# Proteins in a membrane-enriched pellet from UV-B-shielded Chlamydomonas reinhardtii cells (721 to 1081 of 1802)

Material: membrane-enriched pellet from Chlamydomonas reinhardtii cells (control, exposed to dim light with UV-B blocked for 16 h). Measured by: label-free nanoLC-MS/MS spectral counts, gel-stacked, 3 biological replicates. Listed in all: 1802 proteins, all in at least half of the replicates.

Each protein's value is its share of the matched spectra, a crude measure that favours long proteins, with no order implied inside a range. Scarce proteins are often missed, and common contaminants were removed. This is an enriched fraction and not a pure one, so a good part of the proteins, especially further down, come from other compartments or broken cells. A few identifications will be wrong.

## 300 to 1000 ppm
BTA1 (Betaine lipid synthase) [Q6DN05]; CAT (Catalase) [O22472]; chlH (magnesium chelatase) [Q93WE2]; CHLREDRAFT_190403 (Mitochondrial cardiolipin hydrolase) [A8IW99]; CHLRE_01g000900v5 (Uncharacterized protein) [A0A2K3E4Q3]; CHLRE_01g007600v5 (Chalcone-flavonone isomerase family protein) [A0A2K3E5A4]; CHLRE_01g013600v5 (BAT2 N-terminal domain-containing protein) [A0A2K3E5P4]; CHLRE_01g020918v5 (Peptidase M16C associated domain-containing protein) [A0A2K3E651]; CHLRE_01g023350v5 (Peptidase M3A/M3B catalytic domain-containing protein) [A0A2K3E673]; CHLRE_01g024350v5 (Transmembrane 9 superfamily member) [A8HQ21]; CHLRE_01g027550v5 (Cytochrome P450) [A0A2K3E6G3]; CHLRE_01g029650v5 (Vacuolar protein sorting-associated protein 35) [A0A2K3E6N4]; CHLRE_01g051500v5 (Uncharacterized protein) [A8HNG8]; CHLRE_01g057061v5 (Uncharacterized protein) [A0A2K3E8F3]; CHLRE_02g079600v5 (phenylalanine--tRNA ligase) [A0A2K3E0H7]; CHLRE_02g080350v5 (Ubiquitin carboxyl-terminal hydrolase) [A0A2K3E0J5]; CHLRE_02g080900v5 (glutaredoxin-dependent peroxiredoxin) [A8I7V2]; CHLRE_02g083600v5 (Obg-like ATPase 1) [A8I882]; CHLRE_02g088600v5 (ATP citrate synthase) [A0A2K3E135]; CHLRE_02g091150v5 (COP-II coat subunit) [A0A2K3E191]; CHLRE_02g095400v5 (Brix domain-containing protein) [A0A2K3E1Y3]; CHLRE_02g097400v5 (Eukaryotic translation initiation factor 5A) [A8I297]; CHLRE_02g104650v5 (RRM domain-containing protein) [A0A2K3E2H4]; CHLRE_02g111800v5 (Uncharacterized protein) [A0A2K3E312]; CHLRE_02g146250v5 (cysteine desulfurase) [A0A2K3E3W0]; CHLRE_03g144847v5 (Pyruvate kinase) [A0A2K3DV78]; CHLRE_03g157700v5 (Uncharacterized protein) [A8J7H8]; CHLRE_03g161400v5 (Tryptophan synthase) [A8IFZ9].
CHLRE_03g164700v5 (Uncharacterized protein) [A0A2K3DWN5]; CHLRE_03g172000v5 (3-oxoacyl-[acyl-carrier-protein] reductase) [Q84X75]; CHLRE_03g176250v5 (V-type proton ATPase subunit) [A8IDY0]; CHLRE_03g180850v5 (Protein transport protein SEC23) [A8JH39]; CHLRE_03g182050v5 (Long-chain-fatty-acid--CoA ligase) [A8JH58]; CHLRE_03g182950v5 (RNA helicase) [A0A2K3DXU4]; CHLRE_03g186000v5 (MEKHLA domain-containing protein) [A0A2K3DY23]; CHLRE_03g193800v5 (asparagine--tRNA ligase) [A0A2K3DYJ4]; CHLRE_03g202113v5 (Phosphoribosylaminoimidazole-succinocarboxamide synthase, chloroplastic) [A8JBQ5]; CHLRE_03g203850v5 (sulfate adenylyltransferase) [A0A2K3DZ59]; CHLRE_04g217800v5 (Uncharacterized protein) [A0A2K3DTE3]; CHLRE_04g220200v5 (RCK N-terminal domain-containing protein) [A0A2K3DU70]; CHLRE_05g242400v5 (Uncharacterized protein) [A8I547]; CHLRE_05g242858v5 (Uncharacterized protein) [A0A2K3DSE3]; CHLRE_06g249750v5 (Uncharacterized protein) [A0A2K3DLW7]; CHLRE_06g251400v5 (Uncharacterized protein) [A8HYN3]; CHLRE_06g260950v5 (Uncharacterized protein) [A0A2K3DMQ6]; CHLRE_06g261750v5 (Uncharacterized protein) [A0A2K3DMS8]; CHLRE_06g273300v5 (threonine--tRNA ligase) [A0A2K3DNH7]; CHLRE_06g278170v5 (FAS1 domain-containing protein) [A0A2K3DP33]; CHLRE_06g278215v5 (3-hydroxyisobutyryl-CoA hydrolase) [A8J8Y6]; CHLRE_06g278239v5 (RRM domain-containing protein) [A8J8W6]; CHLRE_06g279400v5 (Carboxypeptidase) [A8J1Y2]; CHLRE_06g282000v5 (starch synthase) [A0A2K3DPQ2]; CHLRE_06g284900v5 (Peptidyl-prolyl cis-trans isomerase) [A8J282]; CHLRE_06g292550v5 (Serine/threonine-protein phosphatase) [Q9XGU3]; CHLRE_06g294650v5 (alanine--glyoxylate transaminase) [A8JFJ2]; CHLRE_06g308950v5 (Reticulon-like protein) [A0A2K3DRI8].
CHLRE_07g325734v5 (Nucleoside diphosphate kinase) [A0A2K3DJF1]; CHLRE_07g337650v5 (Pyruvate dehydrogenase E1 component subunit alpha) [A0A2K3DKC3]; CHLRE_07g339050v5 (Uncharacterized protein) [A8ITH3]; CHLRE_07g339250v5 (WH1 domain-containing protein) [A0A2K3DKF3]; CHLRE_07g352650v5 (RRM domain-containing protein) [A0A2K3DLE6]; CHLRE_07g356850v5 (UspA domain-containing protein) [A0A2K3DLP2]; CHLRE_08g358950v5 (MICOS complex subunit MIC60) [A0A2K3DGB1]; CHLRE_08g362900v5 (PsbP C-terminal domain-containing protein) [A0A2K3DGM6]; CHLRE_08g365400v5 (50S ribosomal protein L31) [A8J3Z3]; CHLRE_08g365632v5 (PPM-type phosphatase domain-containing protein) [A0A2K3DGU8]; CHLRE_08g370650v5 (Glucosamine/galactosamine-6-phosphate isomerase domain-containing protein) [A0A2K3DH97]; CHLRE_08g378850v5 (ribose-phosphate diphosphokinase) [A0A2K3DHX3]; CHLRE_09g388750v5 (SAC domain-containing protein) [A0A2K3DDN4]; CHLRE_09g391023v5 (Serine/threonine-protein phosphatase) [A0A2K3DE67]; CHLRE_09g392692v5 (Uncharacterized protein) [A8J073]; CHLRE_09g393136v5 (ENTH domain-containing protein) [A0A2K3DEC1]; CHLRE_09g393450v5 (FAS1 domain-containing protein) [A0A2K3DDB9]; CHLRE_09g394251v5 (Sperm-associated antigen 6) [A0A2K3DEG1]; CHLRE_09g396326v5 (GYF domain-containing protein) [A0A2K3DEK7]; CHLRE_09g402950v5 (Armadillo-like repeats domain-containing protein) [A0A2K3DCP5]; CHLRE_09g404000v5 (Thylakoid lumenal 17.4 kDa protein, chloroplastic) [A0A2K3DCL9]; CHLRE_09g406050v5 (CTP synthase) [A0A2K3DF88]; CHLRE_09g411900v5 (Serine hydroxymethyltransferase) [A8J4R9]; CHLRE_09g414200v5 (Uncharacterized protein) [A8J4X1]; CHLRE_09g416800v5 (Uncharacterized protein) [A8J525]; CHLRE_09g416850v5 (Rhodanese domain-containing protein) [A0A2K3DG19]; CHLRE_10g423250v5 (Malate dehydrogenase) [A8ICG9]; CHLRE_10g424450v5 (Uncharacterized protein) [A8ICB0].
CHLRE_10g436350v5 (shikimate kinase) [A0A2K3DA77]; CHLRE_10g439150v5 (AAA+ ATPase domain-containing protein) [A8IIP7]; CHLRE_10g456000v5 (NAD(P)H dehydrogenase (quinone)) [A8I0H0]; CHLRE_11g467668v5 (NADH dehydrogenase [ubiquinone] 1 beta subcomplex subunit 9) [Q6UKY8]; CHLRE_12g484000v5 (CoA carboxyltransferase N-terminal domain-containing protein) [A0A2K3D1L8]; CHLRE_12g487100v5 (methionine--tRNA ligase) [A0A2K3D2C1]; CHLRE_12g494450v5 (30S ribosomal protein S16, chloroplastic) [A8JDN8]; CHLRE_12g496750v5 (NADH:ubiquinone oxidoreductase subunit 8) [Q6V9B1]; CHLRE_12g498950v5 (C2 domain-containing protein) [A8JGI8]; CHLRE_12g502200v5 (Translation initiation factor eIF2B subunit epsilon) [A0A2K3D371]; CHLRE_12g507550v5 (Uncharacterized protein) [A0A2K3D2U2]; CHLRE_12g508900v5 (Mitogen-activated protein kinase) [A8IKD6]; CHLRE_12g510450v5 (40S ribosomal protein S28) [A0A2K3D2K9]; CHLRE_12g519300v5 (Uncharacterized protein) [A8J635]; CHLRE_12g519900v5 (Mur ligase central domain-containing protein) [A0A2K3D404]; CHLRE_12g520200v5 (CREG-like beta-barrel domain-containing protein) [A8J605]; CHLRE_12g520600v5 (Uncharacterized protein) [A8J5Y7]; CHLRE_12g523200v5 (Histone-binding protein RBBP4-like N-terminal domain-containing protein) [A8J5R1]; CHLRE_12g523300v5 (Dolichyl-diphosphooligosaccharide--protein glycosyltransferase subunit 1) [A0A2K3D477]; CHLRE_12g529600v5 (DNA-directed RNA polymerase subunit) [A0A2K3D4R2]; CHLRE_12g530300v5 (peptidylprolyl isomerase) [A8IW09]; CHLRE_12g531550v5 (Eukaryotic translation initiation factor 2 subunit beta) [A0A2K3D4U8]; CHLRE_12g534600v5 (Uncharacterized protein) [A8IVN6]; CHLRE_12g549350v5 (Uncharacterized protein) [A0A2K3D6A0]; CHLRE_12g555150v5 (Putative NADH:ubiquinone oxidoreductase 17.8 kDa subunit) [Q6V505]; CHLRE_12g558650v5 (Translation initiation factor eIF2B subunit delta) [A0A2K3D5N4]; CHLRE_13g566000v5 (Formate--tetrahydrofolate ligase) [A0A2K3CZE0]; CHLRE_13g567600v5 (Uncharacterized protein) [A8HRZ4].
CHLRE_13g569350v5 (Flavanone 4-reductase) [A0A2K3CZN9]; CHLRE_13g586300v5 (peptidylprolyl isomerase) [A8HUK0]; CHLRE_13g603850v5 (Uncharacterized protein) [A0A2K3D1B5]; CHLRE_14g612633v5 (Pherophorin domain-containing protein) [A0A2K3CXE4]; CHLRE_14g614900v5 (glutamine--tRNA ligase) [A0A2K3CXL9]; CHLRE_14g616100v5 (FK506-binding protein) [A0A2K3CXM5]; CHLRE_14g616600v5 (G domain-containing protein) [A0A2K3CXP1]; CHLRE_14g617900v5 (Uncharacterized protein) [A8HNX3]; CHLRE_14g621751v5 (UTP-monosaccharide-1-phosphate uridylyltransferase) [A0A2K3CY14]; CHLRE_14g627850v5 (4-hydroxy-tetrahydrodipicolinate reductase) [A0A2K3CYH1]; CHLRE_16g657350v5 (Uncharacterized protein) [A8J8I4]; CHLRE_16g660800v5 (Tim44-like domain-containing protein) [A0A2K3CTI6]; CHLRE_16g665364v5 (Gliding motility related CaM kinase) [Q6V8K6]; CHLRE_16g675550v5 (peptidylprolyl isomerase) [A0A2K3CVF0]; CHLRE_16g675958v5 (Transmembrane 9 superfamily member) [A0A2K3CTZ8]; CHLRE_16g682800v5 (Uncharacterized protein) [A0A2K3CUY2]; CHLRE_16g687350v5 (Acyl-coenzyme A oxidase) [A0A2K3CUM5]; CHLRE_16g687518v5 (Translation initiation factor eIF2B subunit alpha) [A0A2K3CW67]; CHLRE_16g689087v5 (Reticulon-like protein) [A8JAH1]; CHLRE_16g693601v5 (Hydroxyproline-rich cell wall protein) [A0A2K3CSD6]; CHLRE_17g698450v5 (Uncharacterized protein) [A0A2K3CNR2]; CHLRE_17g708300v5 (PCI domain-containing protein) [A0A2K3CPH2]; CHLRE_17g717800v5 (Nuclear pore protein) [A0A2K3CQ27]; CHLRE_17g728800v5 (Isopropylmalate dehydrogenase-like domain-containing protein) [A8J6V1]; CHLRE_17g734400v5 (Cullin family profile domain-containing protein) [A0A2K3CR94]; CHLRE_17g745697v5 (Protein ENHANCED DISEASE RESISTANCE 2 C-terminal domain-containing protein) [A0A2K3CS36]; CHLRE_48g761197v5 (Large ribosomal subunit protein uL3c) [A8JE35]; Lhl3 (Lhc-like protein Lhl3) [Q5W9T2].
PSAK (Photosystem I reaction center subunit psaK, chloroplastic) [P14225]; PURA (Adenylosuccinate synthetase, chloroplastic) [A8IW34]; rpl14 (Large ribosomal subunit protein uL14c) [P11094]; RPS27 (Small ribosomal subunit protein eS27) [P47903]; UTP1p (UTP1p) [A8HYC0].

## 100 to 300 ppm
atpI (ATP synthase subunit a, chloroplastic) [O63075]; ch3-IV (Histone H3 type 3) [P50564]; CHLREDRAFT_195581 (RabGAP/TBC protein) [A0ABF7PHG5]; CHLRE_01g000350v5 (FAD-binding FR-type domain-containing protein) [A0A2K3E4N1]; CHLRE_01g000850v5 (Uncharacterized protein) [A8JD41]; CHLRE_01g002400v5 (Fungal lipase-type domain-containing protein) [A0A2K3E4U8]; CHLRE_01g004500v5 (Aconitase/3-isopropylmalate dehydratase large subunit alpha/beta/alpha domain-containing protein) [A8JG03]; CHLRE_01g005150v5 (Aminotransferase class V domain-containing protein) [A8JFY9]; CHLRE_01g011100v5 (Terpene cyclase/mutase family member) [A0A2K3E5J2]; CHLRE_01g011500v5 (MPN domain-containing protein) [A0A2K3E5K0]; CHLRE_01g014000v5 (Uncharacterized protein) [A0A2K3E5T6]; CHLRE_01g014050v5 (C3H1-type domain-containing protein) [A0A2K3E5M6]; CHLRE_01g016300v5 (EF-hand domain-containing protein) [A0A2K3E5V6]; CHLRE_01g019850v5 (AAA+ ATPase domain-containing protein) [A0A2K3E613]; CHLRE_01g025250v5 (riboflavin kinase) [A0A2K3E6B3]; CHLRE_01g033350v5 (Aldehyde dehydrogenase domain-containing protein) [A0A2K3E6W5]; CHLRE_01g033550v5 (protein disulfide-isomerase) [A8HQT1]; CHLRE_01g034380v5 (RanBP2-type domain-containing protein) [A0A2K3E711]; CHLRE_01g038650v5 (RRM domain-containing protein) [A0A2K3E780]; CHLRE_01g038850v5 (Uncharacterized protein) [A0A2K3E781]; CHLRE_01g049600v5 (CGL160/ATPI domain-containing protein) [A0A2K3E7Y5]; CHLRE_01g054850v5 (Uncharacterized protein) [A0A2K3E8A6].
CHLRE_01g055420v5 (Serine/threonine-protein phosphatase 2A 55 kDa regulatory subunit B) [A8JCR1]; CHLRE_02g086887v5 (Peptidase S59 domain-containing protein) [A0A2K3E0Z7]; CHLRE_02g087150v5 (Uncharacterized protein) [A0A2K3E125]; CHLRE_02g087600v5 (Uncharacterized protein) [A0A2K3E133]; CHLRE_02g092350v5 (Uncharacterized protein) [A8I9D0]; CHLRE_02g094100v5 (Thioredoxin domain-containing protein) [A8I9L1]; CHLRE_02g095150v5 (Pherophorin domain-containing protein) [A0A2K3E1Y4]; CHLRE_02g099150v5 (Uncharacterized protein) [A8I1Y7]; CHLRE_02g105650v5 (Uncharacterized protein) [A0A2K3E2M0]; CHLRE_02g141100v5 (Uncharacterized protein) [A8J0N1]; CHLRE_02g147900v5 (Pyruvate kinase) [A0A2K3E3L1]; CHLRE_03g145247v5 (Uncharacterized protein) [A8J328]; CHLRE_03g155250v5 (Fungal lipase-like domain-containing protein) [A0A2K3DVY9]; CHLRE_03g167051v5 (glutaminase) [A0A2K3DWS8]; CHLRE_03g169900v5 (CR008 protein) [Q84X79]; CHLRE_03g180300v5 (Uncharacterized protein) [A8IDE3]; CHLRE_03g182500v5 (Signal recognition particle subunit SRP72) [A8JH66]; CHLRE_03g184700v5 (Peptidase C14 caspase domain-containing protein) [A8IRH4]; CHLRE_03g185500v5 (Inositol hexakisphosphate and diphosphoinositol-pentakisphosphate kinase) [A0A2K3DY21]; CHLRE_03g189400v5 (serine--tRNA ligase) [A8IRT6]; CHLRE_03g189500v5 (Uncharacterized protein) [A8IRT8]; CHLRE_03g194200v5 (pyruvate dehydrogenase (acetyl-transferring)) [A0A2K3DYL5].
CHLRE_03g196850v5 (U3 small nucleolar RNA-associated protein 15 C-terminal domain-containing protein) [A0A2K3DYQ4]; CHLRE_03g197000v5 (Ribosome production factor 2 homolog) [A8IWU0]; CHLRE_03g198850v5 (PsbP C-terminal domain-containing protein) [A8IXV0]; CHLRE_03g202950v5 (Calmodulin) [A0A2K3DZB3]; CHLRE_04g213985v5 (J domain-containing protein) [A0A2K3DT94]; CHLRE_04g214503v5 (40S ribosomal protein S12) [A8J9T0]; CHLRE_04g220350v5 (V-type proton ATPase subunit a) [A0A2K3DU84]; CHLRE_04g226050v5 (Sulfatase N-terminal domain-containing protein) [A0A2K3DUM3]; CHLRE_04g226850v5 (Uncharacterized protein) [A0A2K3DUQ0]; CHLRE_04g229700v5 (UTP--glucose-1-phosphate uridylyltransferase) [A8ITF3]; CHLRE_05g233050v5 (Uncharacterized protein) [A8JG73]; CHLRE_05g233800v5 (Glycine--tRNA ligase) [A0A2K3DRT1]; CHLRE_05g233950v5 (Cyanobacterial aminoacyl-tRNA synthetase CAAD domain-containing protein) [A0A2K3DRS1]; CHLRE_05g238900v5 (RNA helicase) [A0A2K3DT16]; CHLRE_05g241450v5 (SRP54-type proteins GTP-binding domain-containing protein) [A0A2K3DT85]; CHLRE_05g244950v5 (Uncharacterized protein) [A8I5F7]; CHLRE_06g255100v5 (Uncharacterized protein) [A0A2K3DMB8]; CHLRE_06g255400v5 (Uncharacterized protein) [A0A2K3DMA3]; CHLRE_06g258733v5 (2-isopropylmalate synthase) [A0A2K3DMI3]; CHLRE_06g259150v5 (Elongation factor Tu) [A0A2K3DML6]; CHLRE_06g259850v5 (Uncharacterized protein) [A8HXM1]; CHLRE_06g261450v5 (Uncharacterized protein) [A8HXE1].
CHLRE_06g261800v5 (Uncharacterized protein) [A0A2K3DMS7]; CHLRE_06g264050v5 (Ysc84 actin-binding domain-containing protein) [A8HX11]; CHLRE_06g264350v5 (Uncharacterized protein) [A8HWZ6]; CHLRE_06g267100v5 (Signal recognition particle subunit SRP68) [A0A2K3DN40]; CHLRE_06g274700v5 (Ubiquitin thioesterase OTU) [A0A2K3DNK4]; CHLRE_06g278135v5 (Ribosomal protein L21) [A0A2K3DNY1]; CHLRE_06g278210v5 (phosphoglucomutase (alpha-D-glucose-1,6-bisphosphate-dependent)) [A8J8Z1]; CHLRE_06g278236v5 (Methyltransferase type 11 domain-containing protein) [A0A2K3DPB0]; CHLRE_06g293582v5 (Leucine--tRNA ligase) [A0A2K3DQF5]; CHLRE_06g294450v5 (NADP-dependent oxidoreductase domain-containing protein) [A0A2K3DQI7]; CHLRE_06g296500v5 (Uncharacterized protein) [A8IPD5]; CHLRE_06g296600v5 (Lumazine-binding domain-containing protein) [A8IPC9]; CHLRE_06g300750v5 (Intron-binding protein aquarius) [A0A2K3DR41]; CHLRE_06g301350v5 (Protein kinase domain-containing protein) [A0A2K3DQY5]; CHLRE_06g308900v5 (Bacterial surface antigen (D15) domain-containing protein) [A0A2K3DRJ6]; CHLRE_07g313700v5 (glutamate--tRNA ligase) [A0A2K3DII9]; CHLRE_07g314650v5 (Uncharacterized protein) [A8I670]; CHLRE_07g319100v5 (Prostaglandin E synthase 2) [A0A2K3DIW8]; CHLRE_07g322176v5 (DNA-directed RNA polymerase subunit beta) [A0A2K3DJ39]; CHLRE_07g324550v5 (Putative D-lactate dehydrogenase) [B0LUZ5]; CHLRE_07g325746v5 (60S ribosomal protein L38) [Q8GUQ9]; CHLRE_07g329700v5 (AAA+ ATPase domain-containing protein) [A8IHB3].
CHLRE_07g332450v5 (Thiamine pyrimidine synthase) [A8IGU4]; CHLRE_07g333900v5 (Putative NADH:ubiquinone oxidoreductase 12.5 kDa subunit) [Q6V504]; CHLRE_07g334100v5 (SEC7 domain-containing protein) [A0A2K3DK25]; CHLRE_07g339700v5 (Uncharacterized protein) [A8ITJ3]; CHLRE_07g339750v5 (Ferrochelatase) [A0A2K3DKI3]; CHLRE_07g341850v5 (Translation initiation factor IF-2, chloroplastic) [A0A2K3DKN2]; CHLRE_07g356400v5 (GMP phosphodiesterase delta subunit domain-containing protein) [A8JFW5]; CHLRE_08g360600v5 (ERD4-related membrane protein) [A0A2K3DGI6]; CHLRE_08g365692v5 (Uncharacterized protein) [A0A2K3DGU2]; CHLRE_08g368450v5 (Ribophorin II) [A0A2K3DH22]; CHLRE_08g368700v5 (SET domain-containing protein) [A0A2K3DH51]; CHLRE_08g373100v5 (Cytochrome P450) [A0A2K3DHB8]; CHLRE_08g375550v5 (Methyltransferase type 11 domain-containing protein) [A0A2K3DHN7]; CHLRE_08g378750v5 (Uncharacterized protein) [A0A2K3DHV6]; CHLRE_08g379200v5 (Uncharacterized protein) [A8IZ88]; CHLRE_09g386200v5 (RNA-editing substrate-binding complex 6 protein domain-containing protein) [A0A2K3DCD9]; CHLRE_09g388500v5 (Rubisco LSMT substrate-binding domain-containing protein) [A0A2K3DDP1]; CHLRE_09g389450v5 (RING-type E3 ubiquitin transferase) [A0A2K3DDL6]; CHLRE_09g391097v5 (Large ribosomal subunit protein eL24-related N-terminal domain-containing protein) [A0A2K3DE61]; CHLRE_09g391949v5 (Splicing factor U2af large subunit) [A0A2K3DE86]; CHLRE_09g393358v5 (Hyaluronan/mRNA-binding protein domain-containing protein) [A8J087]; CHLRE_09g394550v5 (ribose-phosphate diphosphokinase) [A0A2K3DD97].
CHLRE_09g395350v5 (Uncharacterized protein) [A0A2K3DD83]; CHLRE_09g402450v5 (26S proteasome regulatory subunit 6B homolog) [A0A2K3DCQ1]; CHLRE_09g403182v5 (S1 motif domain-containing protein) [A0A2K3DF59]; CHLRE_09g409350v5 (Uncharacterized protein) [A0A2K3DFI2]; CHLRE_09g414050v5 (RuvB-like helicase) [A8J4W8]; CHLRE_10g420700v5 (Uncharacterized protein) [A8ICT4]; CHLRE_10g420850v5 (SRCR domain-containing protein) [A0A2K3D963]; CHLRE_10g428650v5 (Uncharacterized protein) [A0A2K3D9N8]; CHLRE_10g433950v5 (Cyanobacterial aminoacyl-tRNA synthetase CAAD domain-containing protein) [A8IAW5]; CHLRE_10g439900v5 (Uncharacterized protein) [A0A2K3DAF7]; CHLRE_10g442000v5 (Uncharacterized protein) [A0A2K3DAK5]; CHLRE_10g442200v5 (Ketoreductase domain-containing protein) [A8II92]; CHLRE_10g442700v5 (RuvB-like helicase) [A8II71]; CHLRE_10g447100v5 (Mitochondrial glycoprotein) [A0A2K3DAY3]; CHLRE_10g459500v5 (Nucleolar GTP-binding protein 1) [A0A2K3DBT0]; CHLRE_10g462250v5 (RRM domain-containing protein) [A0A2K3DBZ4]; CHLRE_11g467767v5 (NADH dehydrogenase [ubiquinone] 1 alpha subcomplex subunit 12) [Q6UP31]; CHLRE_11g468300v5 (Uncharacterized protein) [A8JC30]; CHLRE_11g477625v5 (magnesium chelatase) [A0A2K3D8F4]; CHLRE_12g484200v5 (Uncharacterized protein) [A8JHU6]; CHLRE_12g487700v5 (Flagellar associated protein) [A0A2K3D2B3]; CHLRE_12g492350v5 (Uncharacterized protein) [A0A2K3D1X5].
CHLRE_12g495500v5 (Uncharacterized protein) [A0A2K3D205]; CHLRE_12g499350v5 (Uncharacterized protein) [A8JGI1]; CHLRE_12g501050v5 (Aldehyde dehydrogenase domain-containing protein) [A0A2K3D385]; CHLRE_12g501100v5 (TRAM domain-containing protein) [A0A2K3D379]; CHLRE_12g507700v5 (THO complex subunit 2) [A0A2K3D2S9]; CHLRE_12g508250v5 (USP domain-containing protein) [A0A2K3D2Q9]; CHLRE_12g510800v5 (Mg-protoporphyrin IX chelatase) [A8IKQ6]; CHLRE_12g517100v5 (Chalcone-flavonone isomerase family protein) [A0A2K3D3T8]; CHLRE_12g517400v5 (Uncharacterized protein) [A8J6A0]; CHLRE_12g522350v5 (Tryptophan--tRNA ligase, cytoplasmic) [A8J5U1]; CHLRE_12g527550v5 (Uncharacterized protein) [A8J5D4]; CHLRE_12g529500v5 (Putative rRNA methyltransferase) [A0A2K3D4Q6]; CHLRE_12g534350v5 (3-hydroxybutyryl-CoA dehydrogenase) [A0A2K3D509]; CHLRE_12g536800v5 (Uncharacterized protein) [A8IVH2]; CHLRE_12g537581v5 (MGS-like domain-containing protein) [A0A2K3D597]; CHLRE_12g540076v5 (FACT complex subunit) [A0A2K3D701]; CHLRE_12g540500v5 (Peroxisomal biogenesis factor 11) [A0A2K3D6X8]; CHLRE_12g542300v5 (Uncharacterized protein) [A0A2K3D6U6]; CHLRE_12g551900v5 (Uncharacterized protein) [A8IYJ5]; CHLRE_12g558700v5 (Nucleoside diphosphate kinase) [A8JGW5]; CHLRE_12g560300v5 (RRM domain-containing protein) [A0A2K3D5I3]; CHLRE_13g567450v5 (Uncharacterized protein) [A8HRZ0].
CHLRE_13g567800v5 (Serine/threonine protein phosphatase 2A regulatory subunit) [A8HS05]; CHLRE_13g573900v5 (Uncharacterized protein) [A8HSY0]; CHLRE_13g576760v5 (Uncharacterized protein) [A0A2K3D023]; CHLRE_13g577900v5 (Chromatin target of PRMT1 protein C-terminal domain-containing protein) [A8HTG7]; CHLRE_13g578451v5 (leucine--tRNA ligase) [A0A2K3D070]; CHLRE_13g579950v5 (ER membrane protein complex subunit 2) [A0A2K3D0B1]; CHLRE_13g581450v5 (26S proteasome regulatory subunit RPN7) [A0A2K3D0E5]; CHLRE_13g602350v5 (indole-3-glycerol-phosphate synthase) [A0A2K3D197]; CHLRE_14g611300v5 (Channelopsin 1) [A0A2K3CXC9]; CHLRE_14g614850v5 (Flagellar associated protein) [A0A2K3CXH6]; CHLRE_14g619100v5 (ATP-dependent Clp protease proteolytic subunit) [A0A2K3CXW8]; CHLRE_14g619166v5 (non-specific serine/threonine protein kinase) [A0A2K3CXV1]; CHLRE_14g625400v5 (AAA+ ATPase domain-containing protein) [A8IV67]; CHLRE_14g626200v5 (procollagen-proline 4-dioxygenase) [A0A2K3CYD1]; CHLRE_14g628100v5 (RRM domain-containing protein) [A0A2K3CYH8]; CHLRE_14g630301v5 (CRM domain-containing protein) [A0A2K3CYN2]; CHLRE_14g632950v5 (CCR4-NOT transcription complex subunit 1) [A0A2K3CYY3]; CHLRE_16g653700v5 (PH domain-containing protein) [A0A2K3CT15]; CHLRE_16g658450v5 (GTPase Der) [A0A2K3CTD6]; CHLRE_16g658650v5 (Myosin heavy chain) [A0A2K3CTD1]; CHLRE_16g664000v5 (SET domain-containing protein) [A0A2K3CTQ7]; CHLRE_16g664600v5 (NADH dehydrogenase [ubiquinone] 1 alpha subcomplex subunit 13) [Q6UP32].
CHLRE_16g670973v5 (Uncharacterized protein) [A8JBE2]; CHLRE_16g673700v5 (Bms1-type G domain-containing protein) [A0A2K3CVJ5]; CHLRE_16g676197v5 (26S proteasome non-ATPase regulatory subunit 2 homolog) [A0A2K3CVU3]; CHLRE_16g676650v5 (AP-1 complex subunit gamma) [A0A2K3CVC5]; CHLRE_16g678000v5 (Uncharacterized protein) [A0A2K3CV95]; CHLRE_16g685400v5 (Uncharacterized protein) [A8ISA5]; CHLRE_16g685550v5 (Cysteine synthase) [A8ISA9]; CHLRE_16g688850v5 (Major facilitator superfamily (MFS) profile domain-containing protein) [A0A2K3CU49]; CHLRE_16g689050v5 (Acyl-coenzyme A oxidase) [A0A2K3CU56]; CHLRE_16g691450v5 (Uncharacterized protein) [A0A2K3CSK3]; CHLRE_16g693500v5 (Hydroxyproline-rich cell wall protein) [A0A2K3CSG2]; CHLRE_17g703700v5 (Succinate--CoA ligase) [A8IQ05]; CHLRE_17g705500v5 (Pherophorin domain-containing protein) [A0A2K3CP83]; CHLRE_17g709950v5 (Uncharacterized protein) [A0A2K3CPK4]; CHLRE_17g721450v5 (Uncharacterized protein) [A0A2K3CQA5]; CHLRE_17g722150v5 (3-ketoacyl-CoA synthase) [A0A2K3CQF4]; CHLRE_17g725350v5 (Glucosidase 2 subunit beta) [A0A2K3CQK9]; CHLRE_17g734516v5 (Uncharacterized protein) [A8IW48]; CHLRE_17g747297v5 (peptidyl-tRNA hydrolase) [A0A2K3CS54]; CHLRE_36g759647v5 (Sucrose phosphatase-like domain-containing protein) [A0A2K3CMV5]; CTH1 (Magnesium-protoporphyrin IX monomethyl ester [oxidative] cyclase 2, chloroplastic) [Q9AR22]; EIF6 (Eukaryotic translation initiation factor 6) [A8HUE0].
EZY23 (Uncharacterized protein EZY23) [A2PZD3]; FSD1 (Superoxide dismutase) [A8IGH1]; GPX5 (Glutathione peroxidase-like peroxiredoxin GPX5) [O22448]; GSA (Glutamate-1-semialdehyde 2,1-aminomutase, chloroplastic) [Q39566]; LciC (Low-CO2 inducible protein LCIC) [Q75NZ1]; ND5 (NADH-ubiquinone oxidoreductase chain 5) [P08739]; P31178 (Autolysin); psbL (Photosystem II reaction center protein L) [P32974]; PTC1p (PTC1m) [A8HYL9]; Q39580 (Dynein 8 kDa light chain, flagellar outer arm); Q39618 (SF-assemblin); REP27 (Photosystem-II repair protein) [A1YSB4]; rpl2 (Large ribosomal subunit protein uL2c) [Q8HTL2]; Sabc (Chloroplast ATP-binding protein) [Q6QJE1]; SLT3 (Probable sodium/sulfate cotransporter 3) [A8IHV3]; TIM (Chloroplast triosephosphate isomerase) [Q5S7Y5]; UBCX (Ubiquitin-conjugating enzyme E2 isoform) [Q8VZX3]; ycf4 (Photosystem I assembly protein Ycf4) [O20030].